**Daphnia magna APZ42_001605 (Uncharacterized protein)**

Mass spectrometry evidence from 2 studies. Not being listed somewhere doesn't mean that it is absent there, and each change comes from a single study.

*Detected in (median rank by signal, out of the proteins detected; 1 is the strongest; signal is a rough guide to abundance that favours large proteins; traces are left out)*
• whole organism	#16 of 2300 (1 study)
• whole body	#46 of 4400 (1 study)
• gut	#220 of 5000 (1 study)